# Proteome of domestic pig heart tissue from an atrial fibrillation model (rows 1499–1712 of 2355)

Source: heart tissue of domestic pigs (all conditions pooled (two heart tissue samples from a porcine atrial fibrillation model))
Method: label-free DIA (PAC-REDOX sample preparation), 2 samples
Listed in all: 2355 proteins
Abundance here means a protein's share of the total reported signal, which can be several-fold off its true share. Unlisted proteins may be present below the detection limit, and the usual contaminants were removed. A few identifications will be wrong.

| gene | protein | share (ppm) | detected in |
| --- | --- | --- | --- |
| PPM1B | Protein phosphatase 1B | 41 | 2/2 |
| ITGA5 | Integrin alpha-5 | 41 | 2/2 |
| RER1 | Protein RER1 | 41 | 2/2 |
| SSB | Lupus La protein | 41 | 2/2 |
| ESYT1 | Extended synaptotagmin 1 | 41 | 2/2 |
| CYP27A1 | Cytochrome P450 family 27 subfamily A member 1 | 41 | 2/2 |
| GTPBP1 | GTP-binding protein 1 | 41 | 2/2 |
| IMPDH2 | Inosine-5'-monophosphate dehydrogenase | 41 | 2/2 |
| CZIB | CXXC motif containing zinc binding protein | 41 | 2/2 |
| SAR1B | Small COPII coat GTPase SAR1B | 41 | 2/2 |
| MRPS9 | Small ribosomal subunit protein uS9m | 40 | 2/2 |
| HDLBP | Vigilin | 40 | 2/2 |
| A0A5G2QZ47 |  | 40 | 2/2 |
| PRKAG1 | 5'-AMP-activated protein kinase subunit gamma-1 | 40 | 2/2 |
| UCHL3 | Ubiquitin carboxyl-terminal hydrolase | 40 | 2/2 |
| RNF123 | E3 ubiquitin-protein ligase RNF123 | 40 | 1/2 |
| GFAP | Glial fibrillary acidic protein | 40 | 2/2 |
| TFG | Trafficking from ER to golgi regulator | 40 | 2/2 |
| EPS15 | Epidermal growth factor receptor pathway substrate 15 | 40 | 2/2 |
| EDC4 | Enhancer of mRNA-decapping protein 4 | 40 | 2/2 |
| NONO | Non-POU domain-containing octamer-binding protein | 40 | 2/2 |
| SLC4A1 | Anion exchange protein | 40 | 2/2 |
| TKFC | Triokinase/FMN cyclase | 40 | 2/2 |
| FAH | Fumarylacetoacetase | 40 | 2/2 |
| COA6 | Cytochrome c oxidase assembly factor 6 homolog | 40 | 2/2 |
| SSPN | Sarcospan | 40 | 2/2 |
| GARS1 | Glycine--tRNA ligase | 40 | 2/2 |
| TMEM19 | Ras-related protein Rab-21 | 40 | 2/2 |
| MAPK14 | mitogen-activated protein kinase | 40 | 2/2 |
| LDHD | D-lactate dehydrogenase (cytochrome) | 39 | 2/2 |
| NHERF2 | Na(+)/H(+) exchange regulatory cofactor NHE-RF | 39 | 2/2 |
| SGTA | Small glutamine-rich tetratricopeptide repeat-containing protein alpha | 39 | 2/2 |
| LXN | Latexin | 39 | 2/2 |
| PODN | Podocan | 39 | 2/2 |
| L3HYPDH | trans-L-3-hydroxyproline dehydratase | 39 | 2/2 |
| CHP1 | Calcineurin like EF-hand protein 1 | 39 | 2/2 |
| HYOU1 | Hypoxia up-regulated protein 1 | 39 | 2/2 |
| UTRN | Utrophin | 39 | 2/2 |
| RPL10 | Large ribosomal subunit protein uL16 | 39 | 2/2 |
| PLPBP | Pyridoxal phosphate homeostasis protein | 39 | 2/2 |
| NOP58 | Nucleolar protein 58 | 39 | 1/2 |
| FLOT1 | Flotillin-1 | 39 | 2/2 |
| GFM1 | Elongation factor G, mitochondrial | 38 | 2/2 |
| TJP1 | Zona occludens protein 1 | 38 | 2/2 |
| EIF3F | Eukaryotic translation initiation factor 3 subunit F | 38 | 2/2 |
| HARS1 | Histidine--tRNA ligase, cytoplasmic | 38 | 2/2 |
| HK2 | Hexokinase-2 | 38 | 2/2 |
| RABGAP1 | Rab GTPase-activating protein 1 | 38 | 2/2 |
| CLNS1A | non-specific serine/threonine protein kinase | 38 | 2/2 |
| PTBP1 | Polypyrimidine tract-binding protein 1 | 38 | 2/2 |
| TAPBP | Tapasin | 38 | 2/2 |
| RPS24 | 40S ribosomal protein S24 | 38 | 2/2 |
| JPH2 | Junctophilin 2 | 38 | 2/2 |
| G6PD | Glucose-6-phosphate 1-dehydrogenase | 38 | 2/2 |
| ALCAM | CD166 antigen | 38 | 2/2 |
| A0A5G2QTJ8 |  | 38 | 2/2 |
| EIF3E | Eukaryotic translation initiation factor 3 subunit E | 38 | 2/2 |
| ACTG1 | Actin gamma 1 | 38 | 2/2 |
| NANS | N-acetylneuraminate-9-phosphate synthase | 38 | 2/2 |
| SLC30A9 | Proton-coupled zinc antiporter SLC30A9, mitochondrial | 38 | 2/2 |
| ABCB8 | Mitochondrial potassium channel ATP-binding subunit | 38 | 2/2 |
| PDLIM4 | PDZ and LIM domain protein 4 | 37 | 2/2 |
| XPNPEP1 | Xaa-Pro aminopeptidase 1 | 37 | 2/2 |
| WARS1 | Tryptophan--tRNA ligase, cytoplasmic | 37 | 2/2 |
| PRKAG2 | Protein kinase AMP-activated non-catalytic subunit gamma 2 | 37 | 2/2 |
| CCDC22 | Coiled-coil domain-containing protein 22 | 37 | 2/2 |
| VPS4A | vesicle-fusing ATPase | 37 | 2/2 |
| MOBKL3 | MOB family member 4, phocein | 37 | 2/2 |
| PSME2 | Proteasome activator complex subunit 2 | 37 | 2/2 |
| SMIM20 | Small integral membrane protein 20 | 37 | 2/2 |
| ADD3 | Adducin 3 | 37 | 2/2 |
| PYROXD2 | Pyridine nucleotide-disulfide oxidoreductase domain-containing protein 2 | 37 | 2/2 |
| SERPINF1 | Serpin family F member 1 | 37 | 2/2 |
| ATIC | Bifunctional purine biosynthesis protein ATIC | 37 | 2/2 |
| ACOT11 | Acyl-coenzyme A thioesterase 11 | 37 | 2/2 |
| SEPTIN9 | Septin 9 | 37 | 2/2 |
| DYNC1LI2 | Dynein light intermediate chain | 37 | 2/2 |
| ACP6 | acid phosphatase | 37 | 2/2 |
| TMEM263 | Transmembrane protein 263 | 37 | 2/2 |
| XPO1 | Exportin-1 | 37 | 2/2 |
| FAM98A | Family with sequence similarity 98 member A | 37 | 2/2 |
| TRAPPC6B | Trafficking protein particle complex subunit 6B | 37 | 2/2 |
| STRAP | Serine-threonine kinase receptor-associated protein | 37 | 2/2 |
| PPIE | Peptidyl-prolyl cis-trans isomerase E | 37 | 2/2 |
| PPOX | Protoporphyrinogen oxidase | 37 | 2/2 |
| UBE2K | Ubiquitin conjugating enzyme E2 K | 37 | 2/2 |
| FKBP4 | peptidylprolyl isomerase | 36 | 2/2 |
| STOML2 | Stomatin like 2 | 36 | 2/2 |
| FUBP1 | Far upstream element-binding protein 1 | 36 | 2/2 |
| PALM2AKAP2 | PALM2-AKAP2 fusion | 36 | 2/2 |
| ME2 | Malic enzyme | 36 | 2/2 |
| DHODH | Dihydroorotate dehydrogenase (quinone), mitochondrial | 36 | 2/2 |
| ARPC5 | Actin-related protein 2/3 complex subunit 5 | 36 | 2/2 |
| LYPLAL1 | Lysophospholipase-like protein 1 | 36 | 2/2 |
| LMNB1 | Lamin-B1 | 36 | 2/2 |
| PF4 | Platelet factor 4 | 36 | 2/2 |
| FLOT2 | Flotillin | 36 | 2/2 |
| ARVCF | ARVCF delta catenin family member | 36 | 2/2 |
| EHHADH | Peroxisomal bifunctional enzyme | 36 | 2/2 |
| SF3A1 | Splicing factor 3a subunit 1 | 36 | 2/2 |
| LAMTOR1 | Ragulator complex protein LAMTOR1 | 36 | 2/2 |
| PHPT1 | 14 kDa phosphohistidine phosphatase | 36 | 2/2 |
| A0A5G2QVX8 |  | 36 | 2/2 |
| ERMP1 | Endoplasmic reticulum metallopeptidase 1 | 36 | 2/2 |
| MMP9 | Matrix metalloproteinase-9 | 36 | 2/2 |
| SLC25A1 | Tricarboxylate transport protein, mitochondrial | 36 | 2/2 |
| ITGA6 | Integrin alpha-6 | 36 | 2/2 |
| GALK1 | Galactokinase | 36 | 2/2 |
| PABPC1 | Polyadenylate-binding protein | 36 | 2/2 |
| NPM1 | Nucleophosmin | 36 | 2/2 |
| COX7A2 | Cytochrome c oxidase subunit 7A2, mitochondrial | 36 | 2/2 |
| SERPING1 | Serpin family G member 1 | 36 | 2/2 |
| EIF5 | Eukaryotic translation initiation factor 5 | 36 | 2/2 |
| ASRGL1 | Isoaspartyl peptidase/L-asparaginase | 36 | 2/2 |
| KHSRP | Far upstream element-binding protein 2 | 36 | 2/2 |
| EPB41L1 | Protein 4.1 | 36 | 2/2 |
| SUN2 | Sad1 and UNC84 domain containing 2 | 36 | 2/2 |
| NMT1 | Glycylpeptide N-tetradecanoyltransferase | 36 | 2/2 |
| TOM1 | Target of myb1 membrane trafficking protein | 35 | 2/2 |
| STX12 | Syntaxin-12 | 35 | 2/2 |
| SPCS3 | Signal peptidase complex subunit 3 | 35 | 2/2 |
| KLKB1 | Kallikrein B1 | 35 | 2/2 |
| GPS1 | COP9 signalosome complex subunit 1 | 35 | 2/2 |
| FAM185A | Family with sequence similarity 185 member A | 35 | 2/2 |
| CARS2 | cysteine--tRNA ligase | 35 | 2/2 |
| ATP6V1A | V-type proton ATPase catalytic subunit A | 35 | 2/2 |
| KHDRBS1 | KH RNA binding domain containing, signal transduction associated 1 | 35 | 2/2 |
| COASY | Bifunctional coenzyme A synthase | 35 | 2/2 |
| NAP1L4 | Nucleosome assembly protein 1-like 4 | 35 | 2/2 |
| RTCA | RNA 3'-terminal phosphate cyclase | 35 | 2/2 |
| SAFB | Scaffold attachment factor B | 35 | 2/2 |
| SNX9 | Sorting nexin | 35 | 2/2 |
| LOC102158609 | Phosphoethanolamine/phosphocholine phosphatase | 35 | 2/2 |
| SNTB1 | Beta-1-syntrophin | 35 | 2/2 |
| AARSD1 | Alanyl-tRNA editing protein Aarsd1 | 35 | 2/2 |
| NAE1 | NEDD8-activating enzyme E1 regulatory subunit | 35 | 2/2 |
| AMBP | Protein AMBP | 35 | 2/2 |
| COX15 | Cytochrome c oxidase assembly homolog COX15 | 35 | 2/2 |
| FUCA2 | Alpha-L-fucosidase | 35 | 2/2 |
| RBBP4 | Histone-binding protein RBBP4 | 35 | 2/2 |
| MIX23 | Protein MIX23 | 34 | 2/2 |
| ILVBL | 2-hydroxyacyl-CoA lyase 2 | 34 | 2/2 |
| PUF60 | Poly(U)-binding-splicing factor PUF60 | 34 | 2/2 |
| PPTC7 | Protein phosphatase | 34 | 2/2 |
| ADSL | Adenylosuccinate lyase | 34 | 2/2 |
| P12069 | Lysozyme C-3 | 34 | 2/2 |
| DAD1 | Dolichyl-diphosphooligosaccharide--protein glycosyltransferase subunit DAD1 | 34 | 2/2 |
| COPS7A | COP9 signalosome subunit 7A | 34 | 2/2 |
| COPS6 | COP9 signalosome complex subunit 6 | 34 | 2/2 |
| LYRM4 | LYR motif containing 4 | 34 | 2/2 |
| CPOX | Oxygen-dependent coproporphyrinogen-III oxidase, mitochondrial | 34 | 2/2 |
| PPP1CA | Serine/threonine-protein phosphatase | 34 | 2/2 |
| SERPINF2 | Serpin family F member 2 | 34 | 2/2 |
| SBDS | Ribosome maturation protein SBDS | 34 | 2/2 |
| SDHAF2 | Succinate dehydrogenase assembly factor 2, mitochondrial | 34 | 2/2 |
| WFS1 | Wolframin | 34 | 2/2 |
| GMPS | GMP synthase [glutamine-hydrolyzing] | 34 | 2/2 |
| QKI | KH domain-containing RNA-binding protein QKI | 34 | 2/2 |
| COPS2 | COP9 signalosome complex subunit 2 | 34 | 2/2 |
| LRRFIP2 | Leucine-rich repeat flightless-interacting protein 2 | 34 | 2/2 |
| FXR2 | FMR1 autosomal homolog 2 | 34 | 2/2 |
| EHD3 | EH domain containing 3 | 34 | 2/2 |
| ALDH1L2 | 10-formyltetrahydrofolate dehydrogenase | 34 | 2/2 |
| HINT1 | Histidine triad nucleotide binding protein 1 | 33 | 2/2 |
| DCTN1 | Dynactin subunit 1 | 33 | 2/2 |
| ELOC | Elongin-C | 33 | 2/2 |
| PRKCSH | Glucosidase 2 subunit beta | 33 | 2/2 |
| TXNDC12 | Thioredoxin domain-containing protein 12 | 33 | 2/2 |
| TMEM167A | Protein kish | 33 | 2/2 |
| MPI | Mannose-6-phosphate isomerase | 33 | 2/2 |
| PRKAA2 | 5'-AMP-activated protein kinase catalytic subunit alpha-2 | 33 | 2/2 |
| TOMM40L | Translocase of outer mitochondrial membrane 40 like | 33 | 2/2 |
| ADPRS | ADP-ribosylhydrolase ARH3 | 33 | 2/2 |
| CTBP1 | C-terminal-binding protein 1 | 33 | 2/2 |
| RBPMS | RNA binding protein, mRNA processing factor | 33 | 2/2 |
| SEC11A | Signal peptidase complex catalytic subunit SEC11 | 33 | 2/2 |
| LSS | Terpene cyclase/mutase family member | 33 | 2/2 |
| HDHD2 | Haloacid dehalogenase-like hydrolase domain-containing protein 2 | 33 | 2/2 |
| SCAMP1 | Secretory carrier-associated membrane protein 1 | 33 | 2/2 |
| ARPP19 | cAMP-regulated phosphoprotein 19 | 33 | 2/2 |
| NDUFAF5 | Arginine-hydroxylase NDUFAF5, mitochondrial | 33 | 2/2 |
| LOC110255782 | Uncharacterized protein | 33 | 2/2 |
| DNAJB6 | DnaJ heat shock protein family (Hsp40) member B6 | 33 | 2/2 |
| OXSM | 3-oxoacyl-[acyl-carrier-protein] synthase, mitochondrial | 33 | 2/2 |
| TWF2 | Twinfilin actin binding protein 2 | 33 | 2/2 |
| BAG2 | BAG family molecular chaperone regulator 2 | 33 | 2/2 |
| UBQLN1 | Ubiquilin 1 | 33 | 2/2 |
| POR | NADPH--cytochrome P450 reductase | 33 | 2/2 |
| FAM120A | Constitutive coactivator of PPAR-gamma-like protein 1 isoform b | 32 | 2/2 |
| MMS19 | MMS19 nucleotide excision repair protein | 32 | 2/2 |
| PARVB | Parvin beta | 32 | 2/2 |
| PRPF19 | Pre-mRNA-processing factor 19 | 32 | 2/2 |
| CDH5 | Cadherin-5 | 32 | 2/2 |
| HEXB | Beta-hexosaminidase subunit beta | 32 | 2/2 |
| C15H2orf88 | Small membrane A-kinase anchor protein | 32 | 2/2 |
| SIRT2 | NAD-dependent protein deacetylase sirtuin-2 | 32 | 2/2 |
| DDX19B | RNA helicase | 32 | 2/2 |
| SUPV3L1 | ATP-dependent RNA helicase SUPV3L1, mitochondrial | 32 | 2/2 |
| PIN1 | Peptidyl-prolyl cis-trans isomerase | 32 | 2/2 |
| KIF5B | Kinesin-like protein | 32 | 2/2 |
| CUL5 | Cullin-5 | 32 | 2/2 |
| POSTN | Periostin | 32 | 2/2 |
| EIF3B | Eukaryotic translation initiation factor 3 subunit B | 32 | 2/2 |
| ARFGEF1 | ADP ribosylation factor guanine nucleotide exchange factor 1 | 31 | 2/2 |
| PTRH2 | Peptidyl-tRNA hydrolase 2, mitochondrial | 31 | 2/2 |
| FHOD3 | Formin homology 2 domain containing 3 | 31 | 2/2 |
| PDCD6 | Programmed cell death protein 6 | 31 | 2/2 |
| KPNA4 | Importin subunit alpha | 31 | 2/2 |
| CAMK1 | calcium/calmodulin-dependent protein kinase | 31 | 2/2 |
| SLC2A3 | Solute carrier family 2, facilitated glucose transporter member 3 | 31 | 2/2 |
| ZNF207 | Zinc finger protein 207 | 31 | 2/2 |
| EPM2A | Laforin | 31 | 2/2 |
| MRPS23 | Small ribosomal subunit protein mS23 | 31 | 2/2 |
| TBRG4 | FAST kinase domain-containing protein 4 | 31 | 2/2 |